Proteins of synchronized Chlamydomonas reinhardtii cells at one point in a light–dark cycle (1 to 433 of 2599)

The green alga Chlamydomonas reinhardtii (strain CC5390) was grown in flat-panel photobioreactors in a minimal high-salt medium. It was kept on 12-hour light (28°C) and 12-hour dark (18°C) cycles that synchronize the cell cycle, so that each cell grows through the day and divides once shortly after dark. Unfractionated whole-cell lysates from a single sampling time were digested with trypsin and analysed by LC-MS/MS, with protein amounts estimated from spectral counts.

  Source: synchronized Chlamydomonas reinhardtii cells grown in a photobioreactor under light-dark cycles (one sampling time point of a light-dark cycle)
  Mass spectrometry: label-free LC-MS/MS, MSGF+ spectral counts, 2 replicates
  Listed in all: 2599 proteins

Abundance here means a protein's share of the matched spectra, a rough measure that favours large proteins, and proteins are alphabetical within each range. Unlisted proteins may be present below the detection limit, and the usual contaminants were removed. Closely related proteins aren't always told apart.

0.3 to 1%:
  ALDCHL, Fructose-bisphosphate aldolase 1, chloroplastic
  CHLRE_01g042750v5, Aconitate hydratase, mitochondrial
  CHLRE_02g076250v5, Elongation factor G, chloroplastic
  CHLRE_02g080200v5, transketolase
  CHLRE_03g180750v5, 5-methyltetrahydropteroyltriglutamate--homocysteine S-methyltransferase
  CHLRE_03g204250v5, Adenosylhomocysteinase
  CHLRE_04g222700v5, Elongation factor 3
  CHLRE_06g263450v5, Elongation factor Tu, chloroplastic
  CHLRE_08g358580v5, Carbamoyl phosphate synthase arginine-specific large chain, chloroplastic
  CHLRE_08g372100v5, Uncharacterized protein
  CHLRE_12g514050v5, glutamate synthase (ferredoxin)
  CHLRE_12g516200v5, Elongation factor Tu, chloroplastic
  Cre05.g248400.t1.2
  CreCp.g000700_tufA
  CreCp.g005100_psbB
  CreCp.g007100_rbcL
  CreCp.g007200_atpA
  CreCp.g008900_atpB
  GAPA, Glyceraldehyde-3-phosphate dehydrogenase A, chloroplastic
  THI1, Thiamine thiazole synthase, chloroplastic

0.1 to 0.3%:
  ABT, ADP,ATP carrier protein
  ATP2, ATP synthase subunit beta, mitochondrial
  ATPC, ATP synthase gamma chain, chloroplastic
  ATPD, ATP synthase delta chain, chloroplastic
  ATPF2, ATP synthase subunit b', chloroplastic
  CHLREDRAFT_168484, Small ribosomal subunit protein eS1
  CHLRE_01g002500v5, Uncharacterized protein
  CHLRE_01g004300v5, Asparagine synthetase [glutamine-hydrolyzing]
  CHLRE_01g004500v5, Aconitase/3-isopropylmalate dehydratase large subunit alpha/beta/alpha domain-containing protein
  CHLRE_01g011000v5, Uncharacterized protein
  CHLRE_01g015600v5, TOG domain-containing protein
  CHLRE_01g016514v5, Dihydrolipoyl dehydrogenase
  CHLRE_01g020918v5, Peptidase M16C associated domain-containing protein
  CHLRE_01g039250v5, Small ribosomal subunit protein uS5
  CHLRE_01g039300v5, Polyadenylate-binding protein
  CHLRE_01g044800v5, formate C-acetyltransferase
  CHLRE_01g047750v5, 60S ribosomal protein L18a
  CHLRE_01g050950v5, Geranylgeranyl diphosphate reductase, chloroplastic
  CHLRE_02g075700v5, Ribosomal protein L19
  CHLRE_02g076350v5, Vacuolar proton pump subunit B
  CHLRE_02g077300v5, rRNA 2'-O-methyltransferase fibrillarin
  CHLRE_02g080700v5, Uncharacterized protein
  CHLRE_02g081050v5, Flagellar associated protein
  CHLRE_02g081250v5, Uncharacterized protein
  CHLRE_02g083950v5, 30S ribosomal protein 3, chloroplastic
  CHLRE_02g088900v5, Ribosomal protein
  CHLRE_02g090850v5, Clp R domain-containing protein
  CHLRE_02g091050v5, Delta-aminolevulinic acid dehydratase
  CHLRE_02g097900v5, Aspartate aminotransferase
  CHLRE_02g099850v5, Pyruvate dehydrogenase E1 component subunit alpha
  CHLRE_02g101400v5, Clathrin heavy chain
  CHLRE_02g102250v5, 40S ribosomal protein S3
  CHLRE_02g143200v5, Alanine--tRNA ligase
  CHLRE_03g149100v5, Citrate synthase
  CHLRE_03g158900v5, Dihydrolipoamide acetyltransferase component of pyruvate dehydrogenase complex
  CHLRE_03g160500v5, Lysine--tRNA ligase
  CHLRE_03g171950v5, phosphoenolpyruvate carboxylase
  CHLRE_03g185550v5, Sedoheptulose-1,7-bisphosphatase, chloroplastic
  CHLRE_03g189800v5, peptidylprolyl isomerase
  CHLRE_03g190100v5, Eukaryotic translation initiation factor 3 subunit B
  CHLRE_03g193750v5, Aminomethyltransferase
  CHLRE_03g193800v5, asparagine--tRNA ligase
  CHLRE_03g199535v5, Low molecular mass early light-induced protein
  CHLRE_03g203850v5, sulfate adenylyltransferase
  CHLRE_03g206600v5, dihydroxy-acid dehydratase
  CHLRE_04g217550v5, Eukaryotic translation initiation factor 3 subunit C
  CHLRE_04g223300v5, Uncharacterized protein
  CHLRE_04g231222v5, SRCR domain-containing protein
  CHLRE_05g233800v5, Glycine--tRNA ligase
  CHLRE_05g240850v5, Uncharacterized protein
  CHLRE_05g241950v5, Uncharacterized protein
  CHLRE_06g250100v5, Uncharacterized protein
  CHLRE_06g250902v5, methionine synthase
  CHLRE_06g255100v5, Uncharacterized protein
  CHLRE_06g258700v5, Uncharacterized protein
  CHLRE_06g258733v5, 2-isopropylmalate synthase
  CHLRE_06g263250v5, Uncharacterized protein
  CHLRE_06g265800v5, Large ribosomal subunit protein bL28c
  CHLRE_06g269050v5, NAD(P)-binding domain-containing protein
  CHLRE_06g269950v5, Uncharacterized protein
  CHLRE_06g272050v5, phosphoglycerate mutase (2,3-diphosphoglycerate-independent)
  CHLRE_06g272800v5, 40S ribosomal protein S8
  CHLRE_06g273700v5, Photosystem II stability/assembly factor
  CHLRE_06g278210v5, phosphoglucomutase (alpha-D-glucose-1,6-bisphosphate-dependent)
  CHLRE_06g278255v5, Uncharacterized protein
  CHLRE_06g282800v5, isocitrate lyase
  CHLRE_06g288700v5, D-lactate dehydrogenase (cytochrome)
  CHLRE_06g293950v5, Serine hydroxymethyltransferase
  CHLRE_06g294650v5, alanine--glyoxylate transaminase
  CHLRE_06g294950v5, Uncharacterized protein
  CHLRE_06g298650v5, RNA helicase
  CHLRE_06g306300v5, Mg-protoporphyrin IX chelatase
  CHLRE_06g308250v5, 40S ribosomal protein S4
  CHLRE_07g325500v5, magnesium chelatase
  CHLRE_07g325736v5, Plastid lipid-associated protein/fibrillin conserved domain-containing protein
  CHLRE_07g331550v5, Phosphoserine aminotransferase
  CHLRE_07g339150v5, Uncharacterized protein
  CHLRE_07g340350v5, Uncharacterized protein
  CHLRE_07g344400v5, Phosphoglycerate dehydrogenase
  CHLRE_07g344950v5, Chlorophyll a-b binding protein, chloroplastic
  CHLRE_07g353450v5, Acetyl-coenzyme A synthetase
  CHLRE_08g359350v5, Biotin carboxylase
  CHLRE_08g362450v5, Alpha-amylase
  CHLRE_08g364800v5, phosphoribosylformylglycinamidine synthase
  CHLRE_08g365692v5, Uncharacterized protein
  CHLRE_09g386400v5, E1 ubiquitin-activating enzyme
  CHLRE_09g386750v5, Histidine kinase/HSP90-like ATPase domain-containing protein
  CHLRE_09g386758v5, Acetolactate synthase
  CHLRE_09g387726v5, Aspartate aminotransferase
  CHLRE_09g388200v5, Uncharacterized protein
  CHLRE_09g392867v5, Uncharacterized protein
  CHLRE_09g393200v5, Uncharacterized protein
  CHLRE_09g396213v5, Uncharacterized protein
  CHLRE_09g397697v5, Large ribosomal subunit protein uL4 C-terminal domain-containing protein
  CHLRE_09g411900v5, Serine hydroxymethyltransferase
  CHLRE_09g415550v5, Uncharacterized protein
  CHLRE_09g415800v5, MI domain-containing protein
  CHLRE_09g415950v5, Large ribosomal subunit protein uL6 alpha-beta domain-containing protein
  CHLRE_09g416050v5, argininosuccinate synthase
  CHLRE_10g417700v5, Uncharacterized protein
  CHLRE_10g427700v5, RNA helicase
  CHLRE_10g430501v5, PB1 domain-containing protein
  CHLRE_10g433600v5, methylenetetrahydrofolate reductase (NADH)
  CHLRE_10g434750v5, Acetohydroxy-acid reductoisomerase
  CHLRE_10g440050v5, NAD-dependent epimerase/dehydratase domain-containing protein
  CHLRE_10g451900v5, threonine synthase
  CHLRE_10g451950v5, Aminotransferase class I/classII large domain-containing protein
  CHLRE_10g452450v5, Uncharacterized protein
  CHLRE_10g461050v5, H(+)-transporting two-sector ATPase
  CHLRE_11g467700v5, Uroporphyrinogen decarboxylase
  CHLRE_11g467770v5, Phosphoglycerate kinase
  CHLRE_11g476750v5, Ferredoxin--NADP reductase, chloroplastic
  CHLRE_11g477850v5, Uncharacterized protein
  CHLRE_11g477950v5, ADP-ribosylglycohydrolase
  CHLRE_11g478800v5, Uncharacterized protein
  CHLRE_11g479500v5, Large ribosomal subunit protein uL4c
  CHLRE_12g483950v5, Malate dehydrogenase
  CHLRE_12g484000v5, CoA carboxyltransferase N-terminal domain-containing protein
  CHLRE_12g485800v5, AAA+ ATPase domain-containing protein
  CHLRE_12g490350v5, 4-hydroxy-3-methylbut-2-en-1-yl diphosphate synthase (ferredoxin), chloroplastic
  CHLRE_12g497300v5, Rhodanese domain-containing protein
  CHLRE_12g498250v5, Uncharacterized protein
  CHLRE_12g498900v5, 40S ribosomal protein S7
  CHLRE_12g508750v5, Chlorophyll a-b binding protein, chloroplastic
  CHLRE_12g509750v5, Uncharacterized protein
  CHLRE_12g510650v5, fructose-bisphosphatase
  CHLRE_12g513200v5, phosphopyruvate hydratase
  CHLRE_12g517150v5, Uncharacterized protein
  CHLRE_12g517900v5, Protein translocase subunit SecA
  CHLRE_12g519100v5, acetyl-CoA carboxytransferase
  CHLRE_12g520500v5, 60S acidic ribosomal protein P0
  CHLRE_12g523850v5, mitochondrial processing peptidase
  CHLRE_12g528000v5, CBS domain-containing protein
  CHLRE_12g530650v5, Glutamine synthetase
  CHLRE_12g532550v5, 60S ribosomal protein L13a
  CHLRE_12g534800v5, Glycine cleavage system P protein
  CHLRE_12g535950v5, Uncharacterized protein
  CHLRE_12g537100v5, valine--tRNA ligase
  CHLRE_12g537200v5, 2-oxoglutarate dehydrogenase, mitochondrial
  CHLRE_12g537800v5, 60S ribosomal protein L7
  CHLRE_12g546050v5, 1-deoxy-D-xylulose-5-phosphate reductoisomerase
  CHLRE_12g552200v5, Alpha-1,4 glucan phosphorylase
  CHLRE_13g564250v5, Eukaryotic translation initiation factor 3 subunit A
  CHLRE_13g567950v5, Glucose-1-phosphate adenylyltransferase
  CHLRE_13g572900v5, oligopeptidase A
  CHLRE_13g581650v5, Uncharacterized protein
  CHLRE_13g583550v5, Chloroplast vesicle-inducing protein in plastids 1
  CHLRE_13g592200v5, glutamate synthase (NADH)
  CHLRE_14g612450v5, Large ribosomal subunit protein uL15/eL18 domain-containing protein
  CHLRE_14g621450v5, Large ribosomal subunit protein uL18 C-terminal eukaryotes domain-containing protein
  CHLRE_14g621650v5, Malonyl-CoA:ACP transacylase (MAT) domain-containing protein
  CHLRE_14g630100v5, 60S ribosomal protein L13
  CHLRE_14g630847v5, Uncharacterized protein
  CHLRE_15g643550v5, pyridoxal 5'-phosphate synthase (glutamine hydrolyzing)
  CHLRE_16g659950v5, Uncharacterized protein
  CHLRE_16g672650v5, Mitochondrial substrate carrier protein
  CHLRE_16g685550v5, Cysteine synthase
  CHLRE_16g690431v5, FAD-binding domain-containing protein
  CHLRE_16g695050v5, Uncharacterized protein
  CHLRE_16g696000v5, Uncharacterized protein
  CHLRE_17g701700v5, Uncharacterized protein
  CHLRE_17g720050v5, AAA+ ATPase domain-containing protein
  CHLRE_17g721500v5, Starch synthase, chloroplastic/amyloplastic
  CHLRE_17g741450v5, Uncharacterized protein
  CHLRE_17g746997v5, alcohol dehydrogenase
  CHLRE_18g749447v5, ACT domain-containing protein
  Cre01.g032300.t1.2
  Cre01.g066917.t1.1
  Cre02.g080650.t1.2
  Cre02.g085450.t1.2
  Cre02.g088200.t1.2
  Cre02.g116750.t1.1
  Cre03.g144807.t1.1
  Cre03.g156900.t1.2
  Cre03.g188250.t1.2
  Cre03.g194850.t1.2
  Cre04.g229300.t1.1
  Cre04.g232104.t1.1
  Cre06.g257601.t1.2
  Cre06.g272650.t1.2
  Cre06.g283050.t1.2
  Cre06.g307500.t1.1
  Cre06.g309100.t1.2
  Cre07.g336950.t1.1
  Cre08.g367400.t1.1
  Cre09.g394750.t1.2
  Cre09.g396300.t1.2
  Cre09.g410700.t1.2
  Cre10.g425900.t1.2
  Cre10.g435800.t1.2
  Cre10.g436050.t1.2
  Cre10.g452800.t1.2
  Cre10.g459200.t1.2
  Cre11.g467573.t1.1
  Cre12.g509650.t1.2
  Cre12.g514850.t1.2
  Cre12.g548400.t1.2
  Cre16.g656400.t1.2
  Cre16.g664550.t1.2
  Cre16.g673650.t1.1
  CreCp.g000100_petA
  CreCp.g004000_atpE
  CreCp.g005400_rps2
  CreCp.g006500_rps3
  CreCp.g009000_ycf1
  CreCp.g009700_psbC
  GSA, Glutamate-1-semialdehyde 2,1-aminomutase, chloroplastic
  Lhcb4, Chlorophyll a-b binding protein CP29
  METM, S-adenosylmethionine synthase
  P52908, 14-3-3-like protein
  P53498, Actin
  petC, Cytochrome b6-f complex iron-sulfur subunit, chloroplastic
  PETs, Polyprotein of EF-Ts, chloroplastic
  PHOT, Phototropin
  PORA, Protochlorophyllide reductase, chloroplastic
  ppa1, Soluble inorganic pyrophosphatase 1, chloroplastic
  PRKA, Phosphoribulokinase, chloroplastic
  psaD, Photosystem I reaction center subunit II, chloroplastic
  PSAH, Photosystem I reaction center subunit VI, chloroplastic
  PSAK, Photosystem I reaction center subunit psaK, chloroplastic
  PSBP, Oxygen-evolving enhancer protein 2, chloroplastic
  PSBQ, Oxygen-evolving enhancer protein 3, chloroplastic
  PURA, Adenylosuccinate synthetase, chloroplastic
  Q9STD3, Calreticulin
  RBCS2, Ribulose bisphosphate carboxylase small subunit, chloroplastic 2
  RPS14, Small ribosomal subunit protein uS11
  TUBA1, Tubulin alpha-1 chain
  TUBB1, Tubulin beta-1/beta-2 chain

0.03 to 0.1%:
  CHLRE_01g001750v5, peptidylprolyl isomerase
  CHLRE_01g005150v5, Aminotransferase class V domain-containing protein
  CHLRE_01g006950v5, Fructose-bisphosphate aldolase
  CHLRE_01g007700v5, Cytosol aminopeptidase domain-containing protein
  CHLRE_01g013700v5, Uncharacterized protein
  CHLRE_01g021251v5, argininosuccinate lyase
  CHLRE_01g023350v5, Peptidase M3A/M3B catalytic domain-containing protein
  CHLRE_01g027000v5, Uncharacterized protein
  CHLRE_01g031100v5, PDZ domain-containing protein
  CHLRE_01g033550v5, protein disulfide-isomerase
  CHLRE_01g034400v5, 6-phosphogluconolactonase
  CHLRE_01g040000v5, Uncharacterized protein
  CHLRE_01g054500v5, NAD(P) transhydrogenase, mitochondrial
  CHLRE_01g055453v5, ACT domain-containing protein
  CHLRE_01g061077v5, Uncharacterized protein
  CHLRE_02g073700v5, Uroporphyrinogen decarboxylase
  CHLRE_02g079600v5, phenylalanine--tRNA ligase
  CHLRE_02g088000v5, Prohibitin
  CHLRE_02g092900v5, GMP synthase [glutamine-hydrolyzing]
  CHLRE_02g104900v5, Obg-like ATPase 1
  CHLRE_02g108450v5, Uncharacterized protein
  CHLRE_02g108850v5, Large ribosomal subunit protein bL17c
  CHLRE_02g113200v5, Glutamine synthetase
  CHLRE_02g115200v5, Large ribosomal subunit protein uL15/eL18 domain-containing protein
  CHLRE_02g142146v5, NmrA-like domain-containing protein
  CHLRE_02g142687v5, ADP-ribosylation factor
  CHLRE_02g143050v5, Uncharacterized protein
  CHLRE_02g147900v5, Pyruvate kinase
  CHLRE_03g143887v5, arginine--tRNA ligase
  CHLRE_03g144627v5, plant cystathionine gamma-synthase
  CHLRE_03g144967v5, AAA+ ATPase domain-containing protein
  CHLRE_03g146167v5, Uncharacterized protein
  CHLRE_03g164000v5, Uncharacterized protein
  CHLRE_03g168700v5, Phosphoglycolate phosphatase
  CHLRE_03g172950v5, Uncharacterized protein
  CHLRE_03g175400v5, Glucose-6-phosphate isomerase
  CHLRE_03g182450v5, Uncharacterized protein
  CHLRE_03g187450v5, ribose-5-phosphate isomerase
  CHLRE_03g189400v5, serine--tRNA ligase
  CHLRE_03g190500v5, Glucosidase II subunit alpha
  CHLRE_03g194350v5, Proton pump-interactor 1
  CHLRE_03g207800v5, Enoyl reductase (ER) domain-containing protein
  CHLRE_03g210513v5, NADH:flavin oxidoreductase/NADH oxidase N-terminal domain-containing protein
  CHLRE_03g213537v5, Nascent polypeptide-associated complex subunit beta
  CHLRE_04g214500v5, Isocitrate dehydrogenase [NADP]
  CHLRE_05g233050v5, Uncharacterized protein
  CHLRE_05g233900v5, Plant heme peroxidase family profile domain-containing protein
  CHLRE_05g242000v5, Mg-protoporphyrin IX chelatase
  CHLRE_05g242300v5, Eukaryotic translation initiation factor 3 subunit 7
  CHLRE_05g245900v5, Branched-chain-amino-acid aminotransferase
  CHLRE_05g245950v5, Dynamin-related GTPase
  CHLRE_06g249750v5, Uncharacterized protein
  CHLRE_06g264300v5, 30S ribosomal protein S15
  CHLRE_06g272950v5, Uncharacterized protein
  CHLRE_06g278148v5, 2-hydroxy-3-oxopropionate reductase
  CHLRE_06g278185v5, UDP-glucose 6-dehydrogenase
  CHLRE_06g279150v5, aspartate--tRNA ligase
  CHLRE_06g282000v5, starch synthase
  CHLRE_06g282500v5, Large ribosomal subunit protein uL23c
  CHLRE_06g283950v5, Chlorophyll a-b binding protein, chloroplastic
  CHLRE_06g285401v5, Uncharacterized protein
  CHLRE_06g289550v5, Uncharacterized protein
  CHLRE_06g290950v5, Small ribosomal subunit protein uS7 domain-containing protein
  CHLRE_06g293582v5, Leucine--tRNA ligase
  CHLRE_06g295450v5, Uncharacterized protein
  CHLRE_06g306601v5, anthranilate synthase
  CHLRE_07g313700v5, glutamate--tRNA ligase
  CHLRE_07g314150v5, Zeta-carotene desaturase
  CHLRE_07g318750v5, Phosphoribosylformylglycinamidine cyclo-ligase
  CHLRE_07g319300v5, Uncharacterized protein
  CHLRE_07g321400v5, Uncharacterized protein
  CHLRE_07g325400v5, 3-isopropylmalate dehydrogenase
  CHLRE_07g325734v5, Nucleoside diphosphate kinase
  CHLRE_07g331900v5, Small ribosomal subunit protein uS15 N-terminal domain-containing protein
  CHLRE_07g334900v5, Methyl-accepting transducer domain-containing protein
  CHLRE_07g335200v5, Elongation factor Tu, chloroplastic
  CHLRE_07g337650v5, Pyruvate dehydrogenase E1 component subunit alpha
  CHLRE_07g338050v5, Uncharacterized protein
  CHLRE_07g339700v5, Uncharacterized protein
  CHLRE_07g344550v5, Phosphoglycerate dehydrogenase
  CHLRE_07g350500v5, valine--tRNA ligase
  CHLRE_08g358562v5, 20 kDa chaperonin, chloroplastic
  CHLRE_08g359750v5, Uncharacterized protein
  CHLRE_08g372950v5, 4-hydroxy-3-methylbut-2-enyl diphosphate reductase
  CHLRE_08g373100v5, Cytochrome P450
  CHLRE_08g380201v5, Uncharacterized protein
  CHLRE_08g382500v5, 40S ribosomal protein S25
  CHLRE_09g388467v5, Guanosine nucleotide diphosphate dissociation inhibitor
  CHLRE_09g389689v5, aspartate-semialdehyde dehydrogenase
  CHLRE_09g393358v5, Hyaluronan/mRNA-binding protein domain-containing protein
  CHLRE_09g394436v5, H(+)-exporting diphosphatase
  CHLRE_09g396438v5, Uncharacterized protein
  CHLRE_09g400650v5, 40S ribosomal protein S6
  CHLRE_09g406200v5, proline--tRNA ligase
  CHLRE_09g410650v5, ATP phosphoribosyltransferase
  CHLRE_09g411100v5, Plectin/eS10 N-terminal domain-containing protein
  CHLRE_09g416150v5, Mitochondrial NADH:ubiquinone oxidoreductase 19 kDa subunit
  CHLRE_09g416850v5, Rhodanese domain-containing protein
  CHLRE_09g417150v5, Catalase
  CHLRE_10g429100v5, proline--tRNA ligase
  CHLRE_10g433000v5, glycine--tRNA ligase
  CHLRE_10g434450v5, Putative NADH:ubiquinone oxidoreductase 39 kDa subunit
  CHLRE_10g436550v5, Uncharacterized protein
  CHLRE_10g441400v5, Nop domain-containing protein
  CHLRE_10g444700v5, 1,4-alpha-glucan branching enzyme
  CHLRE_12g486100v5, ATP-dependent Clp protease proteolytic subunit
  CHLRE_12g493950v5, Uncharacterized protein
  CHLRE_12g494050v5, Large ribosomal subunit protein uL6 alpha-beta domain-containing protein
  CHLRE_12g494850v5, adenylate kinase
  CHLRE_12g500500v5, Methyltransferase
  CHLRE_12g503300v5, phosphoribosylaminoimidazole carboxylase
  CHLRE_12g505850v5, 20 kDa chaperonin, chloroplastic
  CHLRE_12g508000v5, Protein TIC 40, chloroplastic
  CHLRE_12g510050v5, magnesium-protoporphyrin IX monomethyl ester (oxidative) cyclase
  CHLRE_12g511900v5, Ribulose-phosphate 3-epimerase
  CHLRE_12g513950v5, Uncharacterized protein
  CHLRE_12g525200v5, Nucleolar protein 56
  CHLRE_12g526800v5, 6-phosphogluconate dehydrogenase, decarboxylating
  CHLRE_12g529651v5, 60S ribosomal protein L7a
  CHLRE_12g529950v5, MI domain-containing protein
  CHLRE_12g531900v5, Flavodoxin-like domain-containing protein
  CHLRE_12g535851v5, Uncharacterized protein
  CHLRE_13g562150v5, Obg-like ATPase 1
  CHLRE_13g565450v5, Adenylosuccinate lyase
  CHLRE_13g565850v5, Coatomer subunit alpha
  CHLRE_13g566000v5, Formate--tetrahydrofolate ligase
  CHLRE_13g566650v5, Long-chain-fatty-acid--CoA ligase
  CHLRE_13g568900v5, Uncharacterized protein
  CHLRE_13g581600v5, Uncharacterized protein
  CHLRE_14g614300v5, Inosine-5'-monophosphate dehydrogenase
  CHLRE_14g615950v5, Elongation factor EF-3
  CHLRE_14g619133v5, Succinate dehydrogenase [ubiquinone] flavoprotein subunit, mitochondrial
  CHLRE_14g633750v5, TOG domain-containing protein
  CHLRE_15g635650v5, SAP domain-containing protein
  CHLRE_15g643600v5, Iron-sulfur cluster assembly protein
  CHLRE_16g651750v5, isoleucine--tRNA ligase
  CHLRE_16g663900v5, Porphobilinogen deaminase, chloroplastic
  CHLRE_16g677000v5, Uncharacterized protein
  CHLRE_16g680000v5, Uncharacterized protein
  CHLRE_17g696250v5, MI domain-containing protein
  CHLRE_17g701650v5, 60S ribosomal protein L27
  CHLRE_17g705000v5, Uncharacterized protein
  CHLRE_17g712300v5, Uncharacterized protein
  CHLRE_17g723650v5, acetyl-CoA C-acyltransferase
  CHLRE_17g726750v5, Phospho-2-dehydro-3-deoxyheptonate aldolase
  CHLRE_17g734300v5, AIG1-type G domain-containing protein
  CHLRE_17g734450v5, Uncharacterized protein
  CHLRE_17g734548v5, pyruvate, phosphate dikinase
  CHLRE_17g741850v5, RRM domain-containing protein
  CHLRE_17g744147v5, Uncharacterized protein
  CHLRE_18g749847v5, Dihydrolipoyl dehydrogenase
  CHLRE_19g750547v5, NADH:ubiquinone reductase (non-electrogenic)
  CHLRE_48g761197v5, Large ribosomal subunit protein uL3c
  CRD1, Magnesium-protoporphyrin IX monomethyl ester [oxidative] cyclase 1, chloroplastic
  Cre02.g087700.t1.2
  Cre06.g257500.t1.2
  Cre06.g272900.t1.2
  Cre06.g278213.t1.1
  Cre07.g324200.t1.2
  Cre07.g341600.t1.2
  Cre07.g342150.t1.2
  Cre07.g356350.t1.1
  Cre09.g415850.t1.2
  Cre10.g452050.t1.2
  Cre12.g483700.t2.1
  Cre13.g565800.t1.2
  Cre16.g687900.t1.2
  CreCp.g001500_clpP
  CreCp.g002000_rpl23
  CreCp.g002100_rpl2
  CreCp.g002500_rpl5
  CreCp.g003000_rps4
  CreCp.g003800_psbA, Duplicate proteins: CreCp.g008100_psbA
  CreCp.g005300_rpoA
  CreCp.g005700_rps9
  CreCp.g006600_rpoC2
  CreCp.g007600_atpF
  CreCp.g009500_psbD
  FAP, Fatty acid photodecarboxylase, chloroplastic
  GBLP, Small ribosomal subunit protein RACK1
  petJ, Cytochrome c6, chloroplastic
  PETO, Cytochrome b6-f complex subunit petO, chloroplastic
  ppa2, Soluble inorganic pyrophosphatase 2
  Ppc1, Phosphoenolpyruvate carboxylase 1
  PSAF, Photosystem I reaction center subunit III, chloroplastic

Chloroplast-encoded proteins lead the list: the ATP synthase beta subunit, the Rubisco large subunit and elongation factor Tu, with the ATP synthase alpha subunit close behind. Close behind are Calvin–Benson cycle enzymes (aldolase, GAPDH A, transketolase, phosphoglycerate kinase, phosphoribulokinase) and methionine-cycle enzymes (adenosylhomocysteinase, methionine synthase, S-adenosylmethionine synthase), which fits a photosynthesizing cell. Values are each protein's share of the total spectral counts, not absolute amounts. Spectral counts tend to favour large proteins, and the sampling time within the 24-hour cycle is not specified here.